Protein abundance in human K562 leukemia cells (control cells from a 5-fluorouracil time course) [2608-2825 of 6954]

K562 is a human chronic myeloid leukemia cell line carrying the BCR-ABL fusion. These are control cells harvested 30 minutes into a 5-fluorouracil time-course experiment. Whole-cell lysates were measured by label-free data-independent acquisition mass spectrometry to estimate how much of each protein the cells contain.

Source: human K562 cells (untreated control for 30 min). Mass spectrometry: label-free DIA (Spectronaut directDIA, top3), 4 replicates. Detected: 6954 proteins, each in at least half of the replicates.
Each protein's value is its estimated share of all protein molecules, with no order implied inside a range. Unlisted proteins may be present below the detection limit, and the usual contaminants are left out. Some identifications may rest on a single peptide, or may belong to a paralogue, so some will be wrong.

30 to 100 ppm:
- AAGAB Alpha- and gamma-adaptin-binding protein p34
- ABCB10 ATP-binding cassette sub-family B member 10, mitochondrial
- ABCF3 ATP-binding cassette sub-family F member 3
- ABT1 Activator of basal transcription 1
- ACAA1 3-ketoacyl-CoA thiolase, peroxisomal
- ACADS Short-chain specific acyl-CoA dehydrogenase, mitochondrial
- ACSM3 Acyl-coenzyme A synthetase ACSM3, mitochondrial
- AGFG1 Arf-GAP domain and FG repeat-containing protein 1
- AGO1 Protein argonaute-1
- ALDH1A2 Retinal dehydrogenase 2
- ALDH6A1 Methylmalonate-semialdehyde/malonate-semialdehyde dehydrogenase [acylating], mitochondrial
- ANO10 Anoctamin-10
- APOBR Apolipoprotein B receptor
- AQR RNA helicase aquarius
- ARMC10 Armadillo repeat-containing protein 10
- BAIAP2 BAR/IMD domain-containing adapter protein 2
- BCCIP BRCA2 and CDKN1A-interacting protein
- CAPN7 Calpain-7
- CBL E3 ubiquitin-protein ligase CBL
- CCDC33 Coiled-coil domain-containing protein 33
- CDC16 Cell division cycle protein 16 homolog
- CDIPT CDP-diacylglycerol--inositol 3-phosphatidyltransferase
- CHAF1A Chromatin assembly factor 1 subunit A
- CHAF1B Chromatin assembly factor 1 subunit B
- CIAO2A Cytosolic iron-sulfur assembly component 2A
- CKS1B Cyclin-dependent kinases regulatory subunit 1
- CLPB Mitochondrial disaggregase
- CLPX ATP-dependent clpX-like chaperone, mitochondrial
- CNIH4 Protein cornichon homolog 4
- COMMD1 COMM domain-containing protein 1
- COPS7A COP9 signalosome complex subunit 7a
- CRYZL1 Quinone oxidoreductase-like protein 1
- CTR9 RNA polymerase-associated protein CTR9 homolog
- CTU2 Cytoplasmic tRNA 2-thiolation protein 2
- CWF19L1 CWF19-like protein 1
- D2HGDH D-2-hydroxyglutarate dehydrogenase, mitochondrial
- DBI Acyl-CoA-binding protein
- DCUN1D1 DCN1-like protein 1
- DDX20 Probable ATP-dependent RNA helicase DDX20
- DHX57 Putative ATP-dependent RNA helicase DHX57
- DLG3 Disks large homolog 3
- DLK1 Protein delta homolog 1
- DNTTIP2 Deoxynucleotidyltransferase terminal-interacting protein 2
- DTNBP1 Dysbindin
- DUS3L tRNA-dihydrouridine(47) synthase [NAD(P)(+)]-like
- DUSP12 Dual specificity protein phosphatase 12
- ECHDC1 Ethylmalonyl-CoA decarboxylase
- EEA1 Early endosome antigen 1
- EIF1B Eukaryotic translation initiation factor 1b
- ELMOD2 ELMO domain-containing protein 2
- EMC3 ER membrane protein complex subunit 3
- EPHX2 Bifunctional epoxide hydrolase 2
- ERMP1 Endoplasmic reticulum metallopeptidase 1
- EXOC2 Exocyst complex component 2
- EXOC3 Exocyst complex component 3
- EXOC4 Exocyst complex component 4
- EXOSC10 Exosome complex component 10
- FAM136A Protein FAM136A
- FANCI Fanconi anemia group I protein
- FKBP15 FK506-binding protein 15
- FLII Protein flightless-1 homolog
- FRG1 Protein FRG1
- FTO Alpha-ketoglutarate-dependent dioxygenase FTO
- FUCA2 Plasma alpha-L-fucosidase
- FUT8 Alpha-(1,6)-fucosyltransferase
- GET4 Golgi to ER traffic protein 4 homolog
- GID8 Glucose-induced degradation protein 8 homolog
- GIGYF2 GRB10-interacting GYF protein 2
- GIPC1 PDZ domain-containing protein GIPC1
- GMDS GDP-mannose 4,6 dehydratase
- GMFB Glia maturation factor beta
- GMNN Geminin
- GOLIM4 Golgi integral membrane protein 4
- GOLPH3 Golgi phosphoprotein 3
- GON7 EKC/KEOPS complex subunit GON7
- GORASP2 Golgi reassembly-stacking protein 2
- GPKOW G-patch domain and KOW motifs-containing protein
- GRK2 Beta-adrenergic receptor kinase 1
- GSE1 Genetic suppressor element 1
- GTF2B Transcription initiation factor IIB
- GYPC Glycophorin-C
- GYS1 Glycogen [starch] synthase, muscle
- HAGH Hydroxyacylglutathione hydrolase, mitochondrial
- HMGCL Hydroxymethylglutaryl-CoA lyase, mitochondrial
- HNRNPCL1 Heterogeneous nuclear ribonucleoprotein C-like 1
- IDI1 Isopentenyl-diphosphate Delta-isomerase 1
- IFI30 Gamma-interferon-inducible lysosomal thiol reductase
- IKBIP Inhibitor of nuclear factor kappa-B kinase-interacting protein
- ILK Scaffold protein ILK
- INTS13 Integrator complex subunit 13
- KDM3A Lysine-specific demethylase 3A
- KIN DNA/RNA-binding protein KIN17
- LARP4 La-related protein 4
- LIMS1 LIM and senescent cell antigen-like-containing domain protein 1
- LMAN2L VIP36-like protein
- LRRIQ1 Leucine-rich repeat- and IQ domain-containing protein 1
- LSM5 U6 snRNA-associated Sm-like protein LSm5
- MAGEB2 Melanoma-associated antigen B2
- MAPK9 Mitogen-activated protein kinase 9
- MAPKAPK2 MAP kinase-activated protein kinase 2
- MBD3 Methyl-CpG-binding domain protein 3
- MED30 Mediator of RNA polymerase II transcription subunit 30
- METAP2 Methionine aminopeptidase 2
- METTL5 rRNA N(6)-adenosine-methyltransferase METTL5
- MFGE8 Lactadherin
- MINDY3 Ubiquitin carboxyl-terminal hydrolase MINDY-3
- MIPEP Mitochondrial intermediate peptidase
- MKRN2 E3 ubiquitin-protein ligase makorin-2
- MPHOSPH8 M-phase phosphoprotein 8
- MPP2 MAGUK p55 subfamily member 2
- MRFAP1 MORF4 family-associated protein 1
- MRM1 rRNA methyltransferase 1, mitochondrial
- MRPL20 Large ribosomal subunit protein bL20m
- MTA1 Metastasis-associated protein MTA1
- MTX2 Metaxin-2
- NAA20 N-alpha-acetyltransferase 20
- NARF Nuclear prelamin A recognition factor
- NDUFAF7 Protein arginine methyltransferase NDUFAF7, mitochondrial
- NDUFB6 NADH dehydrogenase [ubiquinone] 1 beta subcomplex subunit 6
- NFS1 Cysteine desulfurase
- NHP2 H/ACA ribonucleoprotein complex subunit 2
- NMD3 60S ribosomal export protein NMD3
- NME3 Nucleoside diphosphate kinase 3
- NOL7 U3 small nucleolar RNA-associated protein NOL7
- NOL9 Polynucleotide 5'-hydroxyl-kinase NOL9
- NRM Nurim
- NSA2 Ribosome biogenesis protein NSA2 homolog
- NT5C 5'(3')-deoxyribonucleotidase, cytosolic type
- NUP58 Nucleoporin p58/p45
- ODR4 Protein odr-4 homolog
- OGFR Opioid growth factor receptor
- OSBPL3 Oxysterol-binding protein-related protein 3
- PACSIN2 Protein kinase C and casein kinase substrate in neurons protein 2
- PALS2 Protein PALS2
- PARN Poly(A)-specific ribonuclease PARN
- PC Pyruvate carboxylase, mitochondrial
- PDXP Chronophin
- PEX19 Peroxisomal biogenesis factor 19
- PGGT1B Geranylgeranyl transferase type-1 subunit beta
- PIH1D1 PIH1 domain-containing protein 1
- PLK1 Serine/threonine-protein kinase PLK1
- PLPBP Pyridoxal phosphate homeostasis protein
- PNKP Bifunctional polynucleotide phosphatase/kinase
- POLE4 DNA polymerase epsilon subunit 4
- POLR1E DNA-directed RNA polymerase I subunit RPA49
- POLR2C DNA-directed RNA polymerase II subunit RPB3
- POLR2G DNA-directed RNA polymerase II subunit RPB7
- POLR2L DNA-directed RNA polymerases I, II, and III subunit RPABC5
- POT1 Protection of telomeres protein 1
- PPP1R12A Protein phosphatase 1 regulatory subunit 12A
- PPP1R8 Nuclear inhibitor of protein phosphatase 1
- PRIM2 DNA primase large subunit
- PSMB9 Proteasome subunit beta type-9
- PSMG3 Proteasome assembly chaperone 3
- PTP4A2 Protein tyrosine phosphatase type IVA 2
- PTPRC Receptor-type tyrosine-protein phosphatase C
- PTRH2 Peptidyl-tRNA hydrolase 2, mitochondrial
- RAB1A Ras-related protein Rab-1A
- RAB3GAP1 Rab3 GTPase-activating protein catalytic subunit
- RABGGTA Geranylgeranyl transferase type-2 subunit alpha
- RABL3 Rab-like protein 3
- RANBP9 Ran-binding protein 9
- RARS2 Probable arginine--tRNA ligase, mitochondrial
- RFC1 Replication factor C subunit 1
- RGS10 Regulator of G-protein signaling 10
- RHOT1 Mitochondrial Rho GTPase 1
- RIPK1 Receptor-interacting serine/threonine-protein kinase 1
- RNGTT mRNA-capping enzyme
- RPS26 Small ribosomal subunit protein eS26
- RRAS2 Ras-related protein R-Ras2
- SBNO2 Protein strawberry notch homolog 2
- SCAMP3 Secretory carrier-associated membrane protein 3
- SCYL1 N-terminal kinase-like protein
- SDAD1 Protein SDA1 homolog
- SEC23IP SEC23-interacting protein
- SH3GLB2 Endophilin-B2
- SKA2 Spindle and kinetochore-associated protein 2
- SLC25A22 Mitochondrial glutamate carrier 1
- SLC7A5 Large neutral amino acids transporter small subunit 1
- SMIM8 Small integral membrane protein 8
- SMN1 Survival motor neuron protein
- SMYD5 Protein-lysine N-trimethyltransferase SMYD5
- SREK1 Splicing regulatory glutamine/lysine-rich protein 1
- SSBP3 Single-stranded DNA-binding protein 3
- SSU72 RNA polymerase II subunit A C-terminal domain phosphatase SSU72
- STAG2 Cohesin subunit SA-2
- STK3 Serine/threonine-protein kinase 3
- STRN Striatin
- STX12 Syntaxin-12
- STX18 Syntaxin-18
- SYMPK Symplekin
- SYT6 Synaptotagmin-6
- TACC3 Transforming acidic coiled-coil-containing protein 3
- TAP2 Antigen peptide transporter 2
- TBL1X F-box-like/WD repeat-containing protein TBL1X
- TEX264 Testis-expressed protein 264
- THOC5 THO complex subunit 5
- TIMM23 Mitochondrial import inner membrane translocase subunit Tim23
- TM9SF2 Transmembrane 9 superfamily member 2
- TRA2A Transformer-2 protein homolog alpha
- TRAPPC4 Trafficking protein particle complex subunit 4
- TRMT1 tRNA (guanine(26)-N(2))-dimethyltransferase
- TRMT1L tRNA (guanine(27)-N(2))-dimethyltransferase
- TXLNA Alpha-taxilin
- UBE2T Ubiquitin-conjugating enzyme E2 T
- UTP3 Something about silencing protein 10
- UTP4 U3 small nucleolar RNA-associated protein 4 homolog
- VPS36 Vacuolar protein-sorting-associated protein 36
- WASHC4 WASH complex subunit 4
- WBP2 WW domain-binding protein 2
- WDR44 WD repeat-containing protein 44
- WDR74 WD repeat-containing protein 74
- WRNIP1 ATPase WRNIP1
- XRCC1 DNA repair protein XRCC1
- YOD1 Ubiquitin thioesterase OTU1
- ZNF595 Zinc finger protein 595
- ZNF622 Cytoplasmic 60S subunit biogenesis factor ZNF622
- ZNF638 Zinc finger protein 638